Danio rerio Protein phosphatase 1A (ppm1aa)

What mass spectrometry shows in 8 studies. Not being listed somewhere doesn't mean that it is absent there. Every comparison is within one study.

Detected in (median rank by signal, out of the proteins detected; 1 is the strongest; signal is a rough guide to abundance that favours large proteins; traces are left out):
• liver  no. 1400 of 5200 (1 study)
• ventricle  no. 1500 of 5000 (1 study)
• larva  no. 1800 of 6000 (1 study)
• sperm  no. 1800 of 4700 (1 study)
• embryo  no. 2300 of 7700 (1 study)
• atrium  no. 2200 of 5300 (1 study)
• larval trunk  no. 3700 of 5700 (1 study)
• PAC2 cells  no. 4400 of 6400 (1 study)

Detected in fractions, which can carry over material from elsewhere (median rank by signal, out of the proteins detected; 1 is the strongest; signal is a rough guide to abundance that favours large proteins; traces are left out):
• lens, cortex  no. 250 of 1600 (1 study)

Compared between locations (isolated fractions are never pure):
• lens of adult wild-type AB zebrafish | lens nucleus vs lens cortex | 5.7× lower (n=3)